== Protein content of laser-microdissected human kidney tubules from archival FFPE tissue (TEAB-SP3 extraction) [1-450 of 4951] ==

Kidney tubules were cut by laser microdissection from archival formalin-fixed, paraffin-embedded human kidney sections. Proteins were extracted in TEAB buffer, cleaned up on SP3 magnetic beads and measured by label-free data-independent acquisition mass spectrometry. The study compared extraction workflows for small, low-cellularity FFPE samples, and formalin crosslinking can bias which proteins are recovered.

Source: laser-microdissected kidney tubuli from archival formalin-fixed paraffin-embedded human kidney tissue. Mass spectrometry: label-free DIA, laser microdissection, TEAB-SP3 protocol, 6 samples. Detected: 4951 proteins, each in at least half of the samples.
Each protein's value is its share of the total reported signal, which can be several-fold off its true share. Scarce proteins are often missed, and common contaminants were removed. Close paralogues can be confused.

Actin, cytoplasmic 1 (ACTB): 7.1%; Hemoglobin subunit beta (HBB): 3.5%; Histone H2A type 1 (H2AC11/H2AC20/H2AC18/…): 1.6%; Glycine amidinotransferase, mitochondrial (GATM): 1.4%; ATP synthase F(1) complex subunit alpha, mitochondrial (ATP5F1A): 1.4%; Histone H4 (H4C1): 1.3%; Methylmalonate-semialdehyde/malonate-semialdehyde dehydrogenase [acylating], mitochondrial (ALDH6A1): 0.89%; 10 kDa heat shock protein, mitochondrial (HSPE1): 0.67%; Keratin, type II cytoskeletal 8 (KRT8): 0.66%; Delta-1-pyrroline-5-carboxylate dehydrogenase, mitochondrial (ALDH4A1): 0.64%; Dihydropyrimidinase (DPYS): 0.63%; Histone H1.4 (H1-4): 0.61%; S-methylmethionine--homocysteine S-methyltransferase BHMT2 (BHMT2): 0.56%; Tubulin beta-4B chain (TUBB4B): 0.54%; 2-oxoglutarate dehydrogenase complex component E1 (OGDH): 0.54%; Keratin, type I cytoskeletal 18 (KRT18): 0.53%; Keratin, type I cytoskeletal 19 (KRT19): 0.53%; Elongation factor Tu, mitochondrial (TUFM): 0.51%; Hemoglobin subunit alpha (HBA1): 0.51%; Sodium/potassium-transporting ATPase subunit alpha-1 (ATP1A1): 0.48%; Basement membrane-specific heparan sulfate proteoglycan core protein (HSPG2): 0.47%; Glyceraldehyde-3-phosphate dehydrogenase (GAPDH): 0.45%; Albumin (ALB): 0.45%; Heterogeneous nuclear ribonucleoproteins A2/B1 (HNRNPA2B1): 0.44%; Acetyl-CoA acetyltransferase, mitochondrial (ACAT1): 0.44%; L-lactate dehydrogenase A chain (LDHA): 0.43%; ATP synthase F(1) complex subunit beta, mitochondrial (ATP5F1B): 0.42%; Moesin (MSN): 0.42%; Prelamin-A/C (LMNA): 0.41%.
Tubulin alpha-1B chain (TUBA1B): 0.41%; Aldehyde dehydrogenase, mitochondrial (ALDH2): 0.39%; V-type proton ATPase catalytic subunit A (ATP6V1A): 0.39%; Na(+)/H(+) exchange regulatory cofactor NHE-RF1 (NHERF1): 0.37%; Clathrin heavy chain 1 (CLTC): 0.37%; Stress-70 protein, mitochondrial (HSPA9): 0.37%; Ezrin (EZR): 0.37%; Fibrillin-1 (FBN1): 0.36%; Propionyl-CoA carboxylase beta chain, mitochondrial (PCCB): 0.35%; Fructose-bisphosphate aldolase B (ALDOB): 0.33%; Heat shock cognate 71 kDa protein (HSPA8): 0.32%; Quinone oxidoreductase (CRYZ): 0.32%; Phosphoenolpyruvate carboxykinase [GTP], mitochondrial (PCK2): 0.32%; Heat shock protein beta-1 (HSPB1): 0.31%; Collagen alpha-2(IV) chain (COL4A2): 0.31%; Spectrin alpha chain, non-erythrocytic 1 (SPTAN1): 0.31%; Radixin (RDX): 0.29%; Pyruvate kinase PKLR (PKLR): 0.28%; NAD(P) transhydrogenase, mitochondrial (NNT): 0.28%; Acyl-coenzyme A synthetase ACSM2B, mitochondrial (ACSM2B): 0.28%; Heat shock 70 kDa protein 1A (HSPA1A/HSPA1B): 0.27%; Transgelin-2 (TAGLN2): 0.27%; Endoplasmin (HSP90B1): 0.26%; Collagen alpha-3(VI) chain (COL6A3): 0.25%; Elongation factor 1-alpha 1 (EEF1A1): 0.25%; Cubilin (CUBN): 0.25%; Spectrin beta chain, non-erythrocytic 1 (SPTBN1): 0.25%; Choline dehydrogenase, mitochondrial (CHDH): 0.24%; Gamma-butyrobetaine dioxygenase (BBOX1): 0.24%.
Peroxisomal bifunctional enzyme (EHHADH): 0.24%; V-type proton ATPase subunit E 1 (ATP6V1E1): 0.24%; Guanidino acid hydrolase, mitochondrial (AGMAT): 0.24%; Argininosuccinate synthase (ASS1): 0.24%; Pyruvate kinase PKM (PKM): 0.23%; Histone H3.1 (H3C1/H3C15): 0.23%; Protein disulfide-isomerase A3 (PDIA3): 0.21%; Sodium/potassium-transporting ATPase subunit alpha-2 (ATP1A2): 0.21%; Peroxiredoxin-1 (PRDX1): 0.21%; Beta-actin-like protein 2 (ACTBL2): 0.21%; Glutamate dehydrogenase 1, mitochondrial (GLUD1): 0.21%; Cytochrome c oxidase subunit 5B, mitochondrial (COX5B): 0.21%; V-type proton ATPase subunit B, brain isoform (ATP6V1B2): 0.21%; Filamin-B (FLNB): 0.21%; N(G),N(G)-dimethylarginine dimethylaminohydrolase 1 (DDAH1): 0.2%; Cytochrome b-c1 complex subunit Rieske, mitochondrial (UQCRFS1): 0.2%; Heat shock protein HSP 90-beta (HSP90AB1): 0.2%; DNA-directed RNA polymerase II subunit RPB3 (POLR2C): 0.2%; Glutathione hydrolase 1 proenzyme (GGT1): 0.2%; Betaine--homocysteine S-methyltransferase 1 (BHMT): 0.2%; Cytochrome c oxidase subunit 6C (COX6C): 0.2%; Electron transfer flavoprotein subunit beta (ETFB): 0.19%; Low-density lipoprotein receptor-related protein 2 (LRP2): 0.19%; Short/branched chain specific acyl-CoA dehydrogenase, mitochondrial (ACADSB): 0.19%; Prohibitin-2 (PHB2): 0.19%; NADH-ubiquinone oxidoreductase 75 kDa subunit, mitochondrial (NDUFS1): 0.18%; Adenylate kinase 2, mitochondrial (AK2): 0.18%; Carbonyl reductase [NADPH] 1 (CBR1): 0.18%; Alpha-aminoadipic semialdehyde dehydrogenase (ALDH7A1): 0.18%.
L-lactate dehydrogenase B chain (LDHB): 0.18%; Histone H2B type 1-J (H2BC11): 0.18%; Phosphatidylethanolamine-binding protein 1 (PEBP1): 0.17%; Endoplasmic reticulum chaperone BiP (HSPA5): 0.17%; Heat shock protein HSP 90-alpha (HSP90AA1): 0.17%; Tropomyosin alpha-3 chain (TPM3): 0.17%; Malate dehydrogenase, mitochondrial (MDH2): 0.17%; Adenylate kinase 4, mitochondrial (AK4): 0.17%; Dihydrolipoyllysine-residue succinyltransferase component of 2-oxoglutarate dehydrogenase complex, mitochondrial (DLST): 0.17%; Apoptosis-inducing factor 1, mitochondrial (AIFM1): 0.17%; Acyl-coenzyme A thioesterase 1 (ACOT1): 0.17%; Cadherin-16 (CDH16): 0.16%; Carbonic anhydrase 2 (CA2): 0.16%; Collagen alpha-1(XVIII) chain (COL18A1): 0.16%; Cytosolic non-specific dipeptidase (CNDP2): 0.16%; Peroxiredoxin-6 (PRDX6): 0.16%; Serine hydroxymethyltransferase, cytosolic (SHMT1): 0.16%; Large ribosomal subunit protein eL6 (RPL6): 0.16%; Amine oxidase [flavin-containing] A (MAOA): 0.16%; Annexin A2 (ANXA2): 0.16%; Trifunctional enzyme subunit alpha, mitochondrial (HADHA): 0.16%; Prohibitin 1 (PHB1): 0.15%; Annexin A4 (ANXA4): 0.15%; 3-ketoacyl-CoA thiolase, mitochondrial (ACAA2): 0.15%; Medium-chain specific acyl-CoA dehydrogenase, mitochondrial (ACADM): 0.15%; Large ribosomal subunit protein eL13 (RPL13): 0.15%; Tubulin beta chain (TUBB): 0.15%; Aldo-keto reductase family 1 member A1 (AKR1A1): 0.15%; Pyruvate carboxylase, mitochondrial (PC): 0.15%.
Ubiquitin-ribosomal protein eS31 fusion protein (RPS27A): 0.15%; Heterogeneous nuclear ribonucleoprotein A1 (HNRNPA1): 0.14%; Dihydropteridine reductase (QDPR): 0.14%; Triosephosphate isomerase (TPI1): 0.14%; Aflatoxin B1 aldehyde reductase member 2 (AKR7A2): 0.14%; Trifunctional enzyme subunit beta, mitochondrial (HADHB): 0.14%; Dimethylglycine dehydrogenase, mitochondrial (DMGDH): 0.13%; Alpha-actinin-1 (ACTN1): 0.13%; Small ribosomal subunit protein uS4 (RPS9): 0.13%; 2,4-dienoyl-CoA reductase [(3E)-enoyl-CoA-producing], mitochondrial (DECR1): 0.13%; Thiosulfate sulfurtransferase (TST): 0.13%; Retinol-binding protein 4 (RBP4): 0.13%; Nidogen-1 (NID1): 0.13%; Immunoglobulin heavy constant gamma 3 (IGHG3): 0.13%; Non-selective voltage-gated ion channel VDAC1 (VDAC1): 0.13%; Laminin subunit alpha-5 (LAMA5): 0.13%; Small ribosomal subunit protein eS6 (RPS6): 0.13%; Ras-related protein Rab-11B (RAB11B): 0.13%; Aspartate aminotransferase, mitochondrial (GOT2): 0.13%; Triokinase/FMN cyclase (TKFC): 0.12%; Catalase (CAT): 0.12%; Fatty acid-binding protein, heart (FABP3): 0.12%; Aminopeptidase N (ANPEP): 0.12%; Synaptic vesicle membrane protein VAT-1 homolog (VAT1): 0.12%; Myosin-9 (MYH9): 0.12%; Vinculin (VCL): 0.12%; Aconitate hydratase, mitochondrial (ACO2): 0.12%; Macrophage migration inhibitory factor (MIF): 0.12%; Succinate--CoA ligase [GDP-forming] subunit beta, mitochondrial (SUCLG2): 0.12%.
Villin-1 (VIL1): 0.12%; Isocitrate dehydrogenase [NADP], mitochondrial (IDH2): 0.12%; Fructose-bisphosphate aldolase A (ALDOA): 0.12%; Glutaredoxin-1 (GLRX): 0.12%; Histone H1.5 (H1-5): 0.12%; Cathepsin D (CTSD): 0.12%; Heterogeneous nuclear ribonucleoproteins C1/C2 (HNRNPC): 0.12%; D-3-phosphoglycerate dehydrogenase (PHGDH): 0.12%; Dipeptidyl peptidase 4 (DPP4): 0.11%; Caldesmon (CALD1): 0.11%; ATP synthase peripheral stalk subunit OSCP, mitochondrial (ATP5PO): 0.11%; Fatty acid-binding protein, brain (FABP7): 0.11%; Aminoacylase-1 (ACY1): 0.11%; Medium-chain acyl-CoA ligase ACSF2, mitochondrial (ACSF2): 0.11%; Glyoxylate reductase/hydroxypyruvate reductase (GRHPR): 0.11%; Adenosylhomocysteinase (AHCY): 0.11%; Aspartate aminotransferase, cytoplasmic (GOT1): 0.11%; Splicing factor, proline- and glutamine-rich (SFPQ): 0.11%; Non-POU domain-containing octamer-binding protein (NONO): 0.11%; Apolipoprotein E (APOE): 0.11%; Collagen alpha-2(VI) chain (COL6A2): 0.11%; MICOS complex subunit MIC60 (IMMT): 0.11%; Small ribosomal subunit protein eS4, X isoform (RPS4X): 0.11%; Heterogeneous nuclear ribonucleoprotein M (HNRNPM): 0.11%; Large ribosomal subunit protein eL8 (RPL7A): 0.11%; Small ribosomal subunit protein uS2 (RPSA): 0.11%; Serotransferrin (TF): 0.11%; 60 kDa heat shock protein, mitochondrial (HSPD1): 0.1%; Vimentin (VIM): 0.1%.
3-hydroxyisobutyryl-CoA hydrolase, mitochondrial (HIBCH): 0.1%; Filamin-A (FLNA): 0.1%; Large ribosomal subunit protein eL15 (RPL15): 0.1%; Hemoglobin subunit delta (HBD): 0.099%; Transketolase (TKT): 0.099%; Glutathione S-transferase A1 (GSTA1): 0.099%; Elongation factor 1-delta (EEF1D): 0.098%; Heterogeneous nuclear ribonucleoprotein Q (SYNCRIP): 0.097%; Succinate dehydrogenase [ubiquinone] iron-sulfur subunit, mitochondrial (SDHB): 0.097%; Single-stranded DNA-binding protein, mitochondrial (SSBP1): 0.096%; Dihydropyrimidinase-related protein 3 (DPYSL3): 0.095%; Alpha-crystallin B chain (CRYAB): 0.095%; Immunoglobulin kappa variable 3-15 (IGKV3-15): 0.095%; Methanethiol oxidase (SELENBP1): 0.094%; NADH dehydrogenase [ubiquinone] flavoprotein 1, mitochondrial (NDUFV1): 0.092%; Cytochrome c oxidase subunit 2 (MT-CO2): 0.092%; Cytoplasmic aconitate hydratase (ACO1): 0.092%; Small ribosomal subunit protein uS13 (RPS18): 0.092%; 14-3-3 protein gamma (YWHAG): 0.091%; MICOS complex subunit MIC19 (CHCHD3): 0.091%; Pyruvate dehydrogenase E1 component subunit alpha, somatic form, mitochondrial (PDHA1): 0.09%; Maltase-glucoamylase (MGAM): 0.09%; Neprilysin (MME): 0.09%; Thioredoxin-dependent peroxide reductase, mitochondrial (PRDX3): 0.09%; Large ribosomal subunit protein eL22 (RPL22): 0.089%; Collagen alpha-1(IV) chain (COL4A1): 0.089%; LIM and SH3 domain protein 1 (LASP1): 0.088%; Neutral alpha-glucosidase AB (GANAB): 0.087%; Alanine--glyoxylate aminotransferase 2, mitochondrial (AGXT2): 0.087%.
Dihydropyrimidinase-related protein 2 (DPYSL2): 0.087%; Serine/arginine-rich splicing factor 3 (SRSF3): 0.086%; Sideroflexin-1 (SFXN1): 0.086%; Collagen alpha-1(VI) chain (COL6A1): 0.085%; Collagen alpha-1(I) chain (COL1A1): 0.085%; Myosin light chain 6B (MYL6B): 0.085%; 4-trimethylaminobutyraldehyde dehydrogenase (ALDH9A1): 0.084%; Immunoglobulin heavy constant gamma 1 (IGHG1): 0.084%; Fibrinogen beta chain (FGB): 0.084%; Apolipoprotein A-IV (APOA4): 0.083%; Na(+)/H(+) exchange regulatory cofactor NHE-RF3 (PDZK1): 0.083%; ATP-dependent RNA helicase A (DHX9): 0.082%; Tubulointerstitial nephritis antigen-like (TINAGL1): 0.082%; WD repeat-containing protein 1 (WDR1): 0.082%; Fibrinogen gamma chain (FGG): 0.082%; Glucose-6-phosphate isomerase (GPI): 0.081%; L-xylulose reductase (DCXR): 0.081%; Talin-1 (TLN1): 0.081%; Succinate dehydrogenase [ubiquinone] flavoprotein subunit, mitochondrial (SDHA): 0.08%; PDZ and LIM domain protein 2 (PDLIM2): 0.079%; 14-3-3 protein zeta/delta (YWHAZ): 0.079%; Lamin-B2 (LMNB2): 0.078%; T-complex protein 1 subunit gamma (CCT3): 0.077%; Collagen alpha-2(I) chain (COL1A2): 0.076%; Aldehyde dehydrogenase 1A1 (ALDH1A1): 0.075%; Fatty acid-binding protein, liver (FABP1): 0.075%; ATP-dependent RNA helicase DDX39A (DDX39A): 0.075%; Heterogeneous nuclear ribonucleoprotein U (HNRNPU): 0.075%; Peptidyl-prolyl cis-trans isomerase A (PPIA): 0.074%.
Alpha-enolase (ENO1): 0.074%; Cofilin-1 (CFL1): 0.073%; Non-selective voltage-gated ion channel VDAC2 (VDAC2): 0.073%; F-actin-capping protein subunit alpha-1 (CAPZA1): 0.073%; Large ribosomal subunit protein uL1 (RPL10A): 0.073%; Apolipoprotein D (APOD): 0.073%; Sodium-dependent phosphate transport protein 4 (SLC17A3): 0.072%; Plectin (PLEC): 0.072%; Cathepsin Z (CTSZ): 0.072%; Tensin-1 (TNS1): 0.071%; Zinc finger protein 185 (ZNF185): 0.071%; Myosin-10 (MYH10): 0.071%; Dehydrogenase/reductase SDR family member 6 (BDH2): 0.071%; Protein ERGIC-53 (LMAN1): 0.071%; Large ribosomal subunit protein uL2 (RPL8): 0.071%; Laminin subunit beta-2 (LAMB2): 0.07%; 5-formyltetrahydrofolate cyclo-ligase (MTHFS): 0.069%; Formimidoyltransferase-cyclodeaminase (FTCD): 0.069%; Fibrinogen alpha chain (FGA): 0.069%; Coatomer subunit alpha (COPA): 0.069%; Matrin-3 (MATR3): 0.069%; EMILIN-1 (EMILIN1): 0.069%; Succinate-semialdehyde dehydrogenase, mitochondrial (ALDH5A1): 0.069%; Vitronectin (VTN): 0.068%; Cytochrome b-c1 complex subunit 1, mitochondrial (UQCRC1): 0.068%; GTP:AMP phosphotransferase AK3, mitochondrial (AK3): 0.068%; Lysozyme C (LYZ): 0.067%; Ferritin light chain (FTL): 0.067%; Peroxiredoxin-2 (PRDX2): 0.067%.
Heterogeneous nuclear ribonucleoprotein K (HNRNPK): 0.067%; Amine oxidase [copper-containing] 3 (AOC3): 0.065%; Staphylococcal nuclease domain-containing protein 1 (SND1): 0.065%; Heterochromatin protein 1-binding protein 3 (HP1BP3): 0.065%; ELAV-like protein 1 (ELAVL1): 0.065%; Alpha-actinin-4 (ACTN4): 0.064%; Mitochondrial inner membrane m-AAA protease component AFG3L2 (AFG3L2): 0.064%; Small ribosomal subunit protein uS9 (RPS16): 0.064%; Unconventional myosin-XVB (MYO15B): 0.063%; Glutathione hydrolase 5 proenzyme (GGT5): 0.063%; Cytochrome c oxidase subunit 4 isoform 1, mitochondrial (COX4I1): 0.063%; Citrate synthase, mitochondrial (CS): 0.063%; (3R)-3-hydroxyacyl-CoA dehydrogenase (HSD17B8): 0.063%; Small ribosomal subunit protein eS25 (RPS25): 0.062%; Far upstream element-binding protein 2 (KHSRP): 0.062%; T-complex protein 1 subunit theta (CCT8): 0.062%; Apolipoprotein A-I (APOA1): 0.062%; Protein NDRG1 (NDRG1): 0.061%; Hydroxyacyl-coenzyme A dehydrogenase, mitochondrial (HADH): 0.061%; ATP synthase peripheral stalk subunit d, mitochondrial (ATP5PD): 0.061%; ATP-dependent RNA helicase DDX1 (DDX1): 0.061%; Argininosuccinate lyase (ASL): 0.061%; Transitional endoplasmic reticulum ATPase (VCP): 0.06%; Glutathione S-transferase A2 (GSTA2): 0.06%; V-type proton ATPase subunit G 1 (ATP6V1G1): 0.059%; Agrin (AGRN): 0.059%; Pyruvate dehydrogenase E1 component subunit beta, mitochondrial (PDHB): 0.059%; Small ribosomal subunit protein RACK1 (RACK1): 0.058%; Major vault protein (MVP): 0.058%.
Malate dehydrogenase, cytoplasmic (MDH1): 0.058%; Large ribosomal subunit protein uL4 (RPL4): 0.058%; Tubulointerstitial nephritis antigen (TINAG): 0.058%; Beta-2-glycoprotein 1 (APOH): 0.058%; GTP-binding nuclear protein Ran (RAN): 0.057%; ATP-dependent 6-phosphofructokinase, liver type (PFKL): 0.057%; Methylcrotonoyl-CoA carboxylase beta chain, mitochondrial (MCCC2): 0.057%; Integrin beta-1 (ITGB1): 0.057%; V-type proton ATPase 116 kDa subunit a 1 (ATP6V0A1): 0.056%; Small ribosomal subunit protein uS3 (RPS3): 0.056%; Sodium/potassium-transporting ATPase subunit beta-1 (ATP1B1): 0.056%; NADH dehydrogenase [ubiquinone] iron-sulfur protein 3, mitochondrial (NDUFS3): 0.056%; Protein disulfide-isomerase A6 (PDIA6): 0.056%; Isovaleryl-CoA dehydrogenase, mitochondrial (IVD): 0.056%; Cytoplasmic dynein 1 heavy chain 1 (DYNC1H1): 0.056%; Peroxisomal multifunctional enzyme type 2 (HSD17B4): 0.056%; Transgelin (TAGLN): 0.056%; Glycine N-acyltransferase (GLYAT): 0.055%; 2-iminobutanoate/2-iminopropanoate deaminase (RIDA): 0.055%; Myosin regulatory light chain 12B (MYL12B/MYL12A): 0.055%; Protein disulfide-isomerase (P4HB): 0.055%; mRNA turnover protein 4 homolog (MRTO4): 0.055%; Alpha-2-macroglobulin (A2M): 0.055%; Fumarate hydratase, mitochondrial (FH): 0.055%; Large ribosomal subunit protein uL11 (RPL12): 0.055%; Small nuclear ribonucleoprotein Sm D2 (SNRPD2): 0.055%; Proteasome subunit beta type-6 (PSMB6): 0.054%; V-type proton ATPase subunit B, kidney isoform (ATP6V1B1): 0.054%; RNA-binding protein 14 (RBM14): 0.054%.
Emerin (EMD): 0.053%; Complement C3 (C3): 0.053%; Alpha-adducin (ADD1): 0.053%; Band 4.1-like protein 3 (EPB41L3): 0.053%; NADH dehydrogenase [ubiquinone] 1 beta subcomplex subunit 4 (NDUFB4): 0.053%; Voltage-gated monoatomic cation channel TMEM109 (TMEM109): 0.053%; Elongation factor 2 (EEF2): 0.052%; Heat shock-related 70 kDa protein 2 (HSPA2): 0.052%; Serine hydroxymethyltransferase, mitochondrial (SHMT2): 0.052%; Elongation factor 1-gamma (EEF1G): 0.052%; Glutathione reductase, mitochondrial (GSR): 0.052%; Actin-related protein 2/3 complex subunit 4 (ARPC4): 0.051%; Golgin subfamily A member 5 (GOLGA5): 0.051%; Eukaryotic initiation factor 4A-I (EIF4A1): 0.051%; SRA stem-loop-interacting RNA-binding protein, mitochondrial (SLIRP): 0.051%; V-type proton ATPase subunit H (ATP6V1H): 0.051%; Aldehyde dehydrogenase X, mitochondrial (ALDH1B1): 0.051%; Succinate--CoA ligase [ADP-forming] subunit beta, mitochondrial (SUCLA2): 0.051%; ATP-dependent 6-phosphofructokinase, muscle type (PFKM): 0.05%; Catenin delta-1 (CTNND1): 0.05%; ADP-ribose glycohydrolase MACROD1 (MACROD1): 0.05%; Actin-related protein 2/3 complex subunit 3 (ARPC3): 0.05%; Lamin-B1 (LMNB1): 0.05%; Isocitrate dehydrogenase [NAD] subunit alpha, mitochondrial (IDH3A): 0.05%; Membrane-associated progesterone receptor component 1 (PGRMC1): 0.049%; Tropomyosin alpha-4 chain (TPM4): 0.049%; 14-3-3 protein epsilon (YWHAE): 0.049%; Importin subunit beta-1 (KPNB1): 0.049%; RNA-binding motif protein, X chromosome (RBMX): 0.048%.
Dipeptidase 1 (DPEP1): 0.048%; F-actin-capping protein subunit beta (CAPZB): 0.048%; ADP/ATP translocase 2 (SLC25A5): 0.048%; Eukaryotic translation initiation factor 2 subunit 1 (EIF2S1): 0.048%; Large ribosomal subunit protein eL18 (RPL18): 0.048%; SH3 domain-binding glutamic acid-rich-like protein 3 (SH3BGRL3): 0.048%; Cytochrome b-c1 complex subunit 6, mitochondrial (UQCRH): 0.048%; Dihydrolipoyllysine-residue acetyltransferase component of pyruvate dehydrogenase complex, mitochondrial (DLAT): 0.048%; OCIA domain-containing protein 1 (OCIAD1): 0.047%; Carboxymethylenebutenolidase homolog (CMBL): 0.047%; Glycerol-3-phosphate dehydrogenase [NAD(+)], cytoplasmic (GPD1): 0.047%; Macrophage-capping protein (CAPG): 0.047%; Chloride intracellular channel protein 1 (CLIC1): 0.047%; 4-hydroxy-2-oxoglutarate aldolase, mitochondrial (HOGA1): 0.046%; Aldo-keto reductase family 7 member A3 (AKR7A3): 0.046%; 2-oxoisovalerate dehydrogenase subunit alpha, mitochondrial (BCKDHA): 0.046%; Desmoplakin (DSP): 0.046%; Aspartate dehydrogenase domain-containing protein (ASPDH): 0.046%; Thiosulfate:glutathione sulfurtransferase (TSTD1): 0.045%; ATP-citrate synthase (ACLY): 0.045%; Aldehyde dehydrogenase family 3 member A2 (ALDH3A2): 0.045%; S-adenosylmethionine synthase isoform type-2 (MAT2A): 0.045%; Probable ATP-dependent RNA helicase DDX5 (DDX5): 0.045%; Drebrin-like protein (DBNL): 0.045%; Aromatic-L-amino-acid decarboxylase (DDC): 0.045%; Creatine kinase B-type (CKB): 0.045%; RuvB-like 2 (RUVBL2): 0.045%; Cytochrome c oxidase subunit NDUFA4 (NDUFA4): 0.044%; Ubiquitin-like modifier-activating enzyme 1 (UBA1): 0.044%.
Heterogeneous nuclear ribonucleoprotein A3 (HNRNPA3): 0.044%; Ubiquitin-conjugating enzyme E2 variant 1 (UBE2V1): 0.044%; Alpha-ketoglutarate dehydrogenase component 4 (KGD4): 0.044%; Propionyl-CoA carboxylase alpha chain, mitochondrial (PCCA): 0.044%; Annexin A6 (ANXA6): 0.043%; Tubulin beta-2A chain (TUBB2A): 0.043%; Tubulin alpha-4A chain (TUBA4A): 0.043%; Ribonuclease inhibitor (RNH1): 0.043%; Calpain-1 catalytic subunit (CAPN1): 0.043%; X-ray repair cross-complementing protein 6 (XRCC6): 0.043%; Hypoxia up-regulated protein 1 (HYOU1): 0.043%; Enoyl-CoA hydratase, mitochondrial (ECHS1): 0.043%; Protein disulfide-isomerase A4 (PDIA4): 0.043%; Leucine-rich repeat-containing protein 47 (LRRC47): 0.043%; RNA-binding protein FUS (FUS): 0.043%; Far upstream element-binding protein 1 (FUBP1): 0.043%; C-1-tetrahydrofolate synthase, cytoplasmic (MTHFD1): 0.042%; Eukaryotic translation initiation factor 4 gamma 1 (EIF4G1): 0.042%; Large ribosomal subunit protein uL16 (RPL10): 0.042%; Small ribosomal subunit protein eS19 (RPS19): 0.042%; Serine/arginine-rich splicing factor 7 (SRSF7): 0.042%; Microtubule-associated protein tau (MAPT): 0.042%; Probable ATP-dependent RNA helicase DDX17 (DDX17): 0.042%; Palladin (PALLD): 0.042%; Phenylalanine-4-hydroxylase (PAH): 0.042%; Catenin alpha-1 (CTNNA1): 0.042%; Mitochondrial proton/calcium exchanger protein (LETM1): 0.042%; Unconventional myosin-Ic (MYO1C): 0.042%; Integrin alpha-6 (ITGA6): 0.041%.
Mitochondrial import inner membrane translocase subunit Tim9 (TIMM9): 0.041%; Small ribosomal subunit protein uS10 (RPS20): 0.041%; Methylglutaconyl-CoA hydratase, mitochondrial (AUH): 0.041%; Ester hydrolase C11orf54 (C11orf54): 0.041%; Lambda-crystallin homolog (CRYL1): 0.041%; Actin, aortic smooth muscle (ACTA2): 0.041%; Histone H1.2 (H1-2): 0.041%; Small ribosomal subunit protein uS11 (RPS14): 0.04%; Ras GTPase-activating-like protein IQGAP1 (IQGAP1): 0.04%; Cytosol aminopeptidase (LAP3): 0.04%; Programmed cell death 6-interacting protein (PDCD6IP): 0.04%; Unconventional myosin-VI (MYO6): 0.04%; Proliferation-associated protein 2G4 (PA2G4): 0.04%; Polyadenylate-binding protein 1 (PABPC1): 0.04%; Glutathione S-transferase omega-1 (GSTO1): 0.04%; 4-aminobutyrate aminotransferase, mitochondrial (ABAT): 0.04%; Alpha-1-antitrypsin (SERPINA1): 0.04%; Septin-9 (SEPTIN9): 0.039%; 2-oxoglutarate dehydrogenase-like, mitochondrial (OGDHL): 0.039%; EH domain-containing protein 4 (EHD4): 0.039%; ATPase inhibitor, mitochondrial (ATP5IF1): 0.039%; Poly(rC)-binding protein 3 (PCBP3): 0.039%; Immunoglobulin kappa variable 3D-11 (IGKV3D-11/IGKV3-11): 0.039%; Actin-related protein 3 (ACTR3): 0.039%; Large ribosomal subunit protein uL15 (RPL27A): 0.039%; Electron transfer flavoprotein-ubiquinone oxidoreductase, mitochondrial (ETFDH): 0.039%; Membrane-associated progesterone receptor component 2 (PGRMC2): 0.039%; Dihydrolipoyl dehydrogenase, mitochondrial (DLD): 0.039%; Guanine nucleotide-binding protein G(I)/G(S)/G(T) subunit beta-2 (GNB2): 0.039%.
Aminopeptidase B (RNPEP): 0.039%; 6-phosphogluconate dehydrogenase, decarboxylating (PGD): 0.038%; Ketimine reductase mu-crystallin (CRYM): 0.038%; Flavin-containing monooxygenase 1 (FMO1): 0.038%; Inorganic pyrophosphatase (PPA1): 0.038%; Large ribosomal subunit protein uL24 (RPL26): 0.038%; Receptor expression-enhancing protein 6 (REEP6): 0.038%; Acyl-coenzyme A synthetase ACSM3, mitochondrial (ACSM3): 0.038%; Ras-related protein Rab-7a (RAB7A): 0.038%; Nucleolin (NCL): 0.038%; Nicotinate phosphoribosyltransferase (NAPRT): 0.037%; Protein AHNAK2 (AHNAK2): 0.037%; NADH dehydrogenase [ubiquinone] 1 alpha subcomplex subunit 2 (NDUFA2): 0.037%; 2'-5'-oligoadenylate synthase-like protein (OASL): 0.037%, seen in 4 of 6; Carboxypeptidase Q (CPQ): 0.037%.

Many of the most abundant proteins are proximal tubule metabolic enzymes, including glycine amidinotransferase (GATM, the first step of creatine synthesis), BHMT2, dihydropyrimidinase, aldolase B, mitochondrial PEPCK and ACSM2B, alongside many mitochondrial proteins. The brush-border scaffold proteins ezrin, radixin and NHERF1 are also prominent, and perlecan and collagen IV reflect the tubular basement membrane. Hemoglobin and albumin rank high, probably from blood and plasma within the sections, and albumin partly from filtered albumin taken up by proximal tubule cells.